**Sus scrofa ITGA9 (integrin subunit alpha 9) [ENSSSCP00000011991.3]**

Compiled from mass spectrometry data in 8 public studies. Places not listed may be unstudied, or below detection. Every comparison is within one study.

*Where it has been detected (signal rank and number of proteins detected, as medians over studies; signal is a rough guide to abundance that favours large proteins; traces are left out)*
heart left ventricle [rank 190 of 3500 (1 study)]
artery [rank 400 of 2100 (1 study)]
longissimus dorsi muscle [rank 770 of 5100 (1 study)]
lung [rank 2600 of 6100 (1 study)]
lung lower lobe [rank 1900 of 3200 (1 study)]
liver [rank 2900 of 5600 (1 study)]
lung [rank 2800 of 4600 (1 study)]

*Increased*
360 days vs 60 days of age — backfat of Ningxiang barrow pigs — 1.3-fold (n=3)
6 months vs 0 months old, large-body Lijiang pigs — longissimus dorsi muscle of large-body Lijiang pigs — 2-fold (n=3)
6 months vs 0 months old, small-body Lijiang pigs — longissimus dorsi muscle of small-body Lijiang pigs — 2.6-fold (n=3)